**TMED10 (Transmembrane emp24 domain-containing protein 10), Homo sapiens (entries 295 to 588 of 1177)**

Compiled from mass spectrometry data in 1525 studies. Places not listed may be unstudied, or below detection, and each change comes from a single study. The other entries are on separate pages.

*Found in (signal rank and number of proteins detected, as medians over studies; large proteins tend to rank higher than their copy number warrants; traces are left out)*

• hepatocytes [rank 510 of 3500 (7 studies, 370 to 700)]
• pancreas [rank 510 of 3600 (6 studies, 360 to 860)]
• NCI-H23 cells [rank 670 of 6100 (2 studies, 450 to 880)]
• iPSC-derived cardiomyocytes [rank 580 of 4600 (8 studies, middle half 520 to 700)]
• T-ALL cells [rank 600 of 4800 (2 studies, 560 to 640)]
• HepG2 cells [rank 660 of 5800 (21 studies, middle half 310 to 790)]
• gingival epithelial cells [rank 290 of 1100 (1 study)]
• LS180 cells [rank 900 of 11000 (1 study)]
• lentoid bodies [rank 810 of 8700 (1 study)]
• SF188 cells [rank 460 of 2800 (1 study)]
• MM6 cells [rank 670 of 5900 (1 study)]
• placental villi [rank 500 of 3200 (1 study)]
• Expi293F cells [rank 510 of 3400 (1 study)]
• DAOY cells [rank 680 of 5900 (2 studies, 560 to 800)]
• endothelial colony forming cells [rank 800 of 8300 (1 study)]
• vertebra bone marrow [rank 650 of 5400 (1 study)]
• internal thoracic artery endothelial cells [rank 480 of 3000 (1 study)]
• SK-MEL-2 cells [rank 710 of 6600 (1 study)]
• LS1034 cells [rank 780 of 7900 (1 study)]
• umbilical vein endothelial cells [rank 570 of 4100 (6 studies, 350 to 720)]
• bone marrow [rank 550 of 3800 (2 studies, 380 to 720)]
• 451Lu cells [rank 560 of 4000 (1 study)]
• AML cells [rank 680 of 5800 (4 studies, 440 to 1100)]
• Ewing sarcoma cells [rank 760 of 7300 (1 study)]
• C-28/I2 cells [rank 550 of 3800 (1 study)]
• SUM159PT cells [rank 660 of 5600 (6 studies, 320 to 2100)]
• DU145 cells [rank 710 of 6200 (2 studies, 640 to 780)]
• Flp-In 293 cells [rank 790 of 7700 (1 study)]
• SGBS preadipocytes [rank 460 of 2600 (1 study)]
• Kasumi-1 cells [rank 660 of 5200 (2 studies, 510 to 810)]
• thyroid gland [rank 580 of 4000 (3 studies, 260 to 720)]
• NCI-H838 cells [rank 510 of 3100 (1 study)]
• iPSC-derived neuronal cells [rank 800 of 7600 (1 study)]
• NCI-H1975 cells [rank 680 of 5500 (2 studies, 630 to 740)]
• HSC-6 cells [rank 520 of 3200 (1 study)]
• blood platelets [rank 470 of 2600 (4 studies, 260 to 520)]
• pluripotent stem cell-derived neurons [rank 590 of 4100 (1 study)]
• Hep3B2.1-7 cells [rank 750 of 6600 (1 study)]
• HPAF-II cells [rank 570 of 3800 (2 studies, 490 to 660)]
• BT12 cells [rank 450 of 2400 (1 study)]
• induced neurons [rank 710 of 5900 (5 studies, 440 to 1900)]
• cerebral organoids [rank 660 of 5100 (8 studies, middle half 370 to 810)]
• colon organoids [rank 540 of 3300 (3 studies, 480 to 550)]
• iPSC-derived cortical neurons [rank 690 of 5500 (2 studies, 580 to 790)]
• CaOV3 cells [rank 660 of 5000 (1 study)]
• pelvis [rank 690 of 5400 (1 study)]
• low-grade serous ovarian carcinoma cell lines [rank 690 of 5500 (1 study)]
• THP-1 cells (Homo sapiens with Semliki Forest virus) [rank 660 of 4900 (1 study)]
• vertebra [rank 710 of 5700 (1 study)]
• HGEK-16 gingival keratinocytes (Homo sapiens with Aggregatibacter aphrophilus) [rank 540 of 3300 (1 study)]
• LNCaP cells [rank 660 of 5000 (8 studies, middle half 500 to 770)]
• fibroblasts (Homo sapiens with Murine respirovirus) [rank 800 of 7300 (1 study)]
• H1975 cells [rank 520 of 3000 (1 study)]
• N/TERT keratinocytes [rank 640 of 4700 (1 study)]
• RD cells [rank 830 of 7700 (2 studies, 510 to 1100)]
• induced pluripotent stem cells [rank 790 of 7000 (20 studies, middle half 550 to 900)]
• synovial membrane [rank 790 of 7000 (1 study)]
• NCI-H660 cells [rank 920 of 9500 (1 study)]
• foreskin fibroblasts [rank 520 of 3000 (3 studies, 370 to 950)]
• subcutaneous adipose tissue [rank 590 of 3900 (3 studies, 380 to 1100)]
• H1299 cells [rank 810 of 7300 (3 studies, 520 to 1100)]
• lung microvascular endothelial cells [rank 640 of 4600 (1 study)]
• intestinal epithelial cell monolayers [rank 700 of 5500 (1 study)]
• T-REx-293 cells [rank 800 of 7100 (2 studies, 640 to 950)]
• decidua [rank 410 of 1900 (1 study)]
• RPMI-8226 cells [rank 660 of 4900 (3 studies, 590 to 800)]
• glioblastoma stem cells [rank 520 of 2900 (2 studies, 360 to 670)]
• SK-N-BE(2)-C cells [rank 660 of 4700 (1 study)]
• epithelial cells [rank 510 of 2900 (1 study)]
• cholangiocytes [rank 830 of 7500 (1 study)]
• HGEK-16 gingival keratinocytes (Homo sapiens with Aggregatibacter actinomycetemcomitans) [rank 550 of 3300 (1 study)]
• SK-N-SH cells (Homo sapiens with West Nile virus) [rank 550 of 3200 (1 study)]
• neurons [rank 730 of 5800 (1 study)]
• podocytes [rank 500 of 2700 (2 studies, 360 to 650)]
• NCH82 cells [rank 500 of 2600 (1 study)]
• HBLAK cells [rank 480 of 2400 (1 study)]
• LPS141 cells [rank 800 of 6600 (1 study)]
• HGEK-16 gingival keratinocytes (Homo sapiens with Aggregatibacter aphrophilus with Aggregatibacter actinomycetemcomitans) [rank 560 of 3300 (1 study)]
• SK-N-SH cells [rank 570 of 3300 (1 study)]
• tumor-associated macrophages [rank 670 of 4700 (2 studies, 490 to 860)]
• NB4 cells [rank 690 of 4900 (2 studies, 570 to 810)]
• SKOV3-IP1 cells [rank 780 of 6300 (1 study)]
• colon [rank 650 of 4300 (9 studies, middle half 540 to 860)]
• bone marrow leukemic blasts [rank 460 of 2200 (1 study)]
• RCC4 cells [rank 790 of 6300 (1 study)]
• lung [rank 560 of 3200 (10 studies, middle half 450 to 830)]
• diffuse intrinsic pontine glioma cells [rank 510 of 2600 (1 study)]
• liver [rank 680 of 4700 (21 studies, middle half 490 to 770)]
• IMR-32 cells [rank 560 of 3200 (1 study)]
• myoblasts [rank 520 of 2700 (2 studies, 510 to 520)]
• SK-N-BE(2) cells [rank 810 of 6600 (2 studies, 630 to 990)]
• WaGa cells (Homo sapiens with Merkel cell polyomavirus) [rank 640 of 4200 (1 study)]
• SW480 and SW620 cells [rank 610 of 3700 (1 study)]
• HL-60 cells [rank 680 of 4600 (6 studies, 360 to 1900)]
• HGEK-16 gingival keratinocytes [rank 560 of 3100 (1 study)]
• lung fibroblasts on scaffold [rank 200 of 390 (1 study)]
• naive pluripotent stem cells [rank 660 of 4300 (1 study)]
• Flp-In T-REx 293 cells [rank 920 of 8300 (1 study)]
• MDA-MB-231 cells [rank 670 of 4300 (38 studies, middle half 550 to 930)]
• MDA-MB-468 cells [rank 760 of 5600 (5 studies, 680 to 2700)]
• double-positive cells [rank 770 of 5800 (1 study)]
• cortical organoids [rank 710 of 4800 (5 studies, 370 to 840)]
• pelvis bone marrow [rank 760 of 5500 (1 study)]
• HPNE cells [rank 720 of 4900 (1 study)]
• jejunal enteroids [rank 840 of 6700 (1 study)]
• SK-N-SH cells (Homo sapiens with Japanese encephalitis virus) [rank 580 of 3200 (1 study)]
• pancreatic stellate cells [rank 670 of 4200 (1 study)]
• iPSC-derived myoblasts [rank 780 of 5700 (1 study)]
• SIG-M5 cells [rank 790 of 5800 (1 study)]
• valve interstitial cells [rank 900 of 7600 (1 study)]
• cancer cell lines [rank 860 of 6900 (2 studies, 700 to 1000)]
• SQ20B cells [rank 590 of 3200 (1 study)]
• HFFF-TERT fibroblasts (Homo sapiens with Vaccinia virus) [rank 870 of 6900 (2 studies, 840 to 890)]
• HFFF-TERT fibroblasts [rank 860 of 6900 (2 studies, 760 to 960)]
• pancreatic tumor stroma [rank 460 of 1900 (1 study)]
• jejunal enterocytes [rank 820 of 6200 (1 study)]
• HUVEC-CS cells [rank 800 of 5900 (1 study)]
• OE33 cells [rank 700 of 4600 (2 studies, 410 to 990)]
• U1 cells (Homo sapiens with Human immunodeficiency virus 1) [rank 840 of 6400 (1 study)]
• ascending colon [rank 500 of 2300 (1 study)]
• intermediate monocytes [rank 670 of 4100 (1 study)]
• iPSC-derived podocytes [rank 610 of 3400 (1 study)]
• HFF cells infected with parasites (Toxoplasma gondii with Homo sapiens) [rank 660 of 4000 (1 study)]
• HFFF2 cells [rank 860 of 6700 (1 study)]
• hTERT RPE-1 cells [rank 890 of 7100 (3 studies, 570 to 1000)]
• HMEC-1 cells [rank 610 of 3300 (1 study)]
• A549 cells (Homo sapiens with Influenza B virus) [rank 770 of 5300 (1 study)]
• platelets [rank 540 of 2600 (6 studies, 300 to 660)]
• Huh7 xenograft tumor (Homo sapiens with Mus musculus) [rank 700 of 4400 (1 study)]
• Huh7 cells (Homo sapiens with Dengue virus) [rank 450 of 1800 (1 study)]
• THP-1 cells (Homo sapiens with Mycobacterium marinum) [rank 580 of 3100 (1 study)]
• OVSAHO cells [rank 750 of 5000 (1 study)]
• renal proximal tubular epithelial cells [rank 920 of 7500 (1 study)]
• OCI-AML2 cells [rank 770 of 5200 (2 studies, 560 to 980)]
• NCI-H1650 cells [rank 620 of 3300 (1 study)]
• kidney organoids [rank 660 of 3800 (2 studies, 270 to 1000)]
• germinal vesicle oocytes [rank 830 of 6000 (1 study)]
• endothelial cells [rank 550 of 2700 (2 studies, 310 to 800)]
• OPM-2 cells [rank 970 of 8100 (1 study)]
• DKFZ-BT40 cells [rank 810 of 5600 (1 study)]
• A549-ACE2 cells [rank 810 of 5700 (3 studies, 420 to 1500)]
• A549-hACE2 cells [rank 880 of 6700 (1 study)]
• HCT116 cells [rank 770 of 5100 (34 studies, middle half 610 to 1000)]
• HEL cells [rank 800 of 5500 (1 study)]
• NT2 cells [rank 850 of 6100 (2 studies, 760 to 940)]
• stem cell-derived islets [rank 740 of 4700 (1 study)]
• KG-1a cells [rank 840 of 6000 (1 study)]
• skull bone marrow [rank 720 of 4300 (1 study)]
• VL-17A cells [rank 850 of 6100 (1 study)]
• A673 cells [rank 840 of 5900 (2 studies, 640 to 1000)]
• skeletal muscle myotubes [rank 640 of 3400 (2 studies, 480 to 800)]
• Ramos cells [rank 730 of 4500 (5 studies, 540 to 1000)]
• renal proximal tubular epithelial cells (Homo sapiens with BK polyomavirus) [rank 950 of 7500 (1 study)]
• Huh-7 Lunet cells [rank 570 of 2700 (1 study)]
• NB1 cells [rank 1000 of 8300 (2 studies, 670 to 1300)]
• trophectoderm stem cells [rank 600 of 3000 (1 study)]
• 293T cells [rank 810 of 5400 (2 studies, 600 to 1000)]
• LX-2 cells [rank 940 of 7300 (2 studies, 430 to 1500)]
• medulloblastoma [rank 970 of 7700 (2 studies, 960 to 980)]
• MCF10A cells [rank 650 of 3400 (11 studies, middle half 560 to 700)]
• lymph node [rank 500 of 2000 (1 study)]
• skin-derived mast cells [rank 710 of 4100 (1 study)]
• vertebral bone [rank 210 of 360 (1 study)]
• medulloblastoma tumor [rank 1000 of 8300 (1 study)]
• HEK293 cells [rank 820 of 5500 (52 studies, middle half 610 to 1100)]
• SH-SY5Y cells [rank 940 of 7100 (15 studies, middle half 610 to 1200)]
• CD34+ bone marrow cells [rank 710 of 4100 (1 study)]
• colorectal tumor [rank 710 of 4000 (5 studies, 500 to 940)]
• RKO cells [rank 810 of 5200 (9 studies, middle half 730 to 1300)]
• stem cell-derived cardiomyocyte aggregates [rank 700 of 4000 (1 study)]
• MOLM-13 cells [rank 780 of 4800 (4 studies, 300 to 1000)]
• SK-MEL-239 cells [rank 760 of 4700 (1 study)]
• aortic valve [rank 690 of 3800 (1 study)]
• A549-ACE2 cells (Homo sapiens with Severe acute respiratory syndrome coronavirus 2) [rank 850 of 5700 (3 studies, 440 to 1600)]
• LP-1 cells [rank 1000 of 8100 (1 study)]
• A549-hACE2 cells (Homo sapiens with Severe acute respiratory syndrome coronavirus 2) [rank 920 of 6700 (1 study)]
• iPSC-derived cardiomyocyte differentiation culture [rank 740 of 4400 (1 study)]
• monocytes [rank 610 of 2900 (4 studies, 400 to 1400)]
• sputum [rank 530 of 2200 (2 studies, 520 to 550)]
• olfactory mucosa [rank 650 of 3300 (1 study)]
• A375 cells [rank 860 of 5800 (15 studies, middle half 560 to 1200)]
• LS174T cells [rank 780 of 4700 (2 studies, 670 to 890)]
• prostate [rank 570 of 2500 (3 studies, 280 to 1100)]
• 2-cell embryo [rank 890 of 6100 (1 study)]
• pancreatic cancer cell lines [rank 670 of 3500 (1 study)]
• testicular peritubular cells [rank 580 of 2600 (2 studies, 260 to 900)]
• MRC-5 cells (Homo sapiens with Simian adenovirus Y25 with Severe acute respiratory syndrome coronavirus 2) [rank 880 of 5900 (1 study)]
• adrenal medulla [rank 560 of 2400 (1 study)]
• RPE1 cells [rank 630 of 3000 (5 studies, 400 to 1000)]
• HT-29 cells [rank 970 of 7100 (6 studies, 290 to 2300)]
• Caco-2 cells (Homo sapiens with Severe acute respiratory syndrome coronavirus 2) [rank 820 of 5100 (4 studies, 530 to 1300)]
• PLB-985 cells [rank 880 of 5900 (1 study)]
• 293T cells (Homo sapiens with Severe acute respiratory syndrome coronavirus 2) [rank 1000 of 7600 (1 study)]
• HFFF2 cells (Homo sapiens with Human betaherpesvirus 5) [rank 960 of 6800 (1 study)]
• tumor pericytes [rank 870 of 5600 (1 study)]
• infected red blood cells (Plasmodium falciparum with Homo sapiens) [rank 510 of 1900 (1 study)]
• epidermal keratinocytes [rank 630 of 2900 (3 studies, 300 to 710)]
• MCF7-TR cells [rank 650 of 3100 (1 study)]
• astrocytes [rank 810 of 4800 (2 studies, 360 to 1200)]
• small airway [rank 600 of 2600 (1 study)]
• Caco-2 cells [rank 790 of 4500 (7 studies, 530 to 4000)]
• SW620 cells [rank 830 of 5000 (6 studies, 510 to 1200)]
• AGS cells [rank 850 of 5300 (3 studies, 480 to 960)]
• epithelium overlying fibroblastic foci [rank 590 of 2500 (1 study)]
• adipocytes [rank 720 of 3700 (2 studies, 710 to 730)]
• PL-21 cells [rank 900 of 5700 (1 study)]
• neutrophils [rank 660 of 3100 (4 studies, 490 to 1100)]
• telencephalic organoids [rank 920 of 5900 (1 study)]
• NALM-6 cells [rank 1100 of 8100 (1 study)]
• PL45 cells [rank 600 of 2500 (1 study)]
• oral squamous cell carcinoma [rank 810 of 4600 (1 study)]
• brown adipocytes [rank 660 of 3100 (1 study)]
• HCC38 cells [rank 370 of 960 (1 study)]
• dermal microvascular endothelial cells [rank 980 of 6700 (2 studies, 500 to 1500)]
• UPMM3 cells [rank 680 of 3200 (1 study)]
• AMO-1 cells [rank 760 of 3900 (2 studies, 440 to 1100)]
• KMS-34 cells [rank 820 of 4700 (1 study)]
• BPH1 cells [rank 480 of 1600 (1 study)]
• saliva (microbial community with Homo sapiens) [rank 410 of 1100 (1 study)]
• Mast97 cells [rank 1100 of 8700 (1 study)]
• CHLA-266 cells [rank 640 of 2700 (1 study)]
• SCC61 cells [rank 700 of 3300 (1 study)]
• cardiac organoids [rank 890 of 5200 (2 studies, 710 to 1100)]
• neural progenitor cells [rank 990 of 6500 (4 studies, 310 to 1300)]
• WPMY-1 cells [rank 680 of 3100 (1 study)]
• T cells [rank 750 of 3700 (7 studies, 600 to 1100)]
• EA.hy926 cells [rank 1100 of 7900 (2 studies, 930 to 1300)]
• Jurkat cells [rank 950 of 5900 (18 studies, middle half 700 to 1200)]
• GAMG cells [rank 1000 of 7000 (2 studies, 730 to 1300)]
• arterial media [rank 320 of 670 (1 study)]
• HAP1 cells [rank 1000 of 7000 (12 studies, middle half 640 to 1400)]
• RPTEC/TERT1 cells [rank 720 of 3300 (2 studies, 510 to 940)]
• melanoma tumor [rank 650 of 2700 (1 study)]
• olfactory neuroepithelial cells [rank 680 of 2900 (1 study)]
• TIG-3 cells [rank 1000 of 6700 (1 study)]
• 1321N1 cells [rank 1300 of 11000 (1 study)]
• SW480 cells [rank 1000 of 6500 (9 studies, middle half 710 to 1100)]
• MKN cells [rank 600 of 2200 (1 study)]
• U2OS cells [rank 880 of 4800 (20 studies, middle half 720 to 1300)]
• circulating osteoprogenitor cells [rank 670 of 2900 (1 study)]
• KARPAS-45 cells [rank 730 of 3400 (1 study)]
• KG-1 cells [rank 980 of 6000 (1 study)]
• SU-DIPGXIII cells [rank 650 of 2600 (1 study)]
• MOLT-16 cells [rank 740 of 3400 (1 study)]
• BJ-5ta cells [rank 1000 of 6400 (1 study)]
• UM-UC-3 cells [rank 820 of 4100 (2 studies, 820 to 830)]
• K562 cells [rank 1000 of 6100 (21 studies, middle half 630 to 1600)]
• jejunal mucosa [rank 1000 of 6400 (1 study)]
• MNT-1 cells [rank 980 of 5800 (2 studies, 760 to 1200)]
• iPSC-derived retinal pigment epithelium [rank 1100 of 7600 (1 study)]
• Huh7 cells (Homo sapiens with Zika virus) [rank 550 of 1800 (1 study)]
• SET-2 cells [rank 1000 of 5900 (1 study)]
• midbrain organoids [rank 860 of 4400 (2 studies, 400 to 1300)]
• T24 cells [rank 860 of 4400 (4 studies, 680 to 1000)]
• SCaBER cells [rank 960 of 5400 (1 study)]
• GP2d cells [rank 1000 of 6200 (1 study)]
• neuroblastoma cells [rank 630 of 2300 (2 studies, 300 to 950)]
• mitral valve [rank 710 of 3000 (1 study)]
• EOL-1 cells [rank 1000 of 5900 (1 study)]
• U251 cells [rank 970 of 5400 (3 studies, 590 to 980)]
• organotypic epidermis [rank 1100 of 6700 (1 study)]
• retina [rank 840 of 4100 (2 studies, 840 to 850)]
• peripheral blood mononuclear cells [rank 1000 of 5900 (5 studies, 550 to 2300)]
• KCNR cells [rank 1200 of 8700 (1 study)]
• DLD-1 cells [rank 860 of 4200 (8 studies, middle half 510 to 1100)]
• synovial fibroblasts [rank 840 of 4100 (2 studies, 550 to 1100)]
• KM12L4a cells [rank 990 of 5600 (1 study)]
• CD4+ T cells [rank 950 of 5200 (4 studies, 630 to 1300)]
• differentiated SH-SY5Y cells [rank 480 of 1300 (1 study)]
• glioblastoma [rank 800 of 3600 (7 studies, 310 to 920)]
• H1792 cells [rank 720 of 2900 (1 study)]
• OCI cells [rank 720 of 2900 (1 study)]
• VM-Cub-1 cells [rank 650 of 2400 (1 study)]
• SNU-C5 cells (Homo sapiens with Escherichia coli) [rank 1300 of 9100 (1 study)]
• LM3 cells [rank 970 of 5300 (1 study)]
• middle temporal gyrus [rank 760 of 3200 (1 study)]
• A549 cells (Homo sapiens with Human adenovirus C serotype 5) [rank 1000 of 5600 (1 study)]
• left atrium [rank 980 of 5300 (1 study)]
• urinary bladder [rank 750 of 3100 (2 studies, 570 to 920)]
• menstrual blood-derived mesenchymal stem cells [rank 480 of 1300 (1 study)]
• U937 cells [rank 990 of 5400 (6 studies, 800 to 1300)]
• 2102Ep cells [rank 770 of 3200 (1 study)]
• MIA PaCa-2 cells [rank 970 of 5100 (13 studies, middle half 740 to 1100)]
• intrahepatic cholangiocarcinoma cell lines [rank 700 of 2700 (1 study)]
• infrarenal aorta [rank 660 of 2300 (1 study)]
• brain [rank 970 of 5100 (3 studies, 410 to 1300)]
• MAST109 cells [rank 1300 of 8700 (1 study)]
• colon mucosa [rank 830 of 3700 (4 studies, 580 to 1100)]
• A549 cells (Homo sapiens with Severe acute respiratory syndrome coronavirus 2) [rank 870 of 4100 (4 studies, 440 to 1100)]
• HEK293T cells [rank 990 of 5300 (45 studies, middle half 660 to 1200)]
• CD3+ T cells [rank 760 of 3100 (1 study)]
• skin [rank 680 of 2400 (12 studies, middle half 420 to 910)]
• Caki-2 cells [rank 780 of 3300 (1 study)]
• GSC456 glioblastoma stem cells [rank 1100 of 7000 (1 study)]